**EMIHUDRAFT_436140, Band 7 domain-containing protein, Emiliania huxleyi [R1DW75]**

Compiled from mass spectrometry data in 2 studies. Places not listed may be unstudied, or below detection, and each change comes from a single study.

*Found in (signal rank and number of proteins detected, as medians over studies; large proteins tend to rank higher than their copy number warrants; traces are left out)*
cultured cells: rank 920 of 2300 (2 studies, 520 to 1300)

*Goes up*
100 nM HHQ vs DMSO control [Emiliania huxleyi cultures]: 4.5× (n=4)
100 ng/ml HHQ vs DMSO vehicle control [axenic Emiliania huxleyi CCMP2090 cultures]: 5.8× (n=4)